**Cell cycle checkpoint control protein (rad9a) in Xenopus laevis [Q7ZZU5]**

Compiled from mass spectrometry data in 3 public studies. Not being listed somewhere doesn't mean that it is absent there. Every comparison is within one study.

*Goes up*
UV-C irradiated DNA vs untreated DNA [sperm chromatin re-isolated from Xenopus laevis egg extract]: 11x (n=4)
UV-C (2000 J/m2) treated vs untreated sperm chromatin, both in mock-depleted extract [chromatin-bound proteins from sperm chromatin incubated in Xenopus laevis egg extract]: 25x (n=4)

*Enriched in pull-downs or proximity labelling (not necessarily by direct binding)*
DNA beads vs control [DNA-bead pull-downs from Xenopus laevis egg extract]: quantified only in DNA (n=4)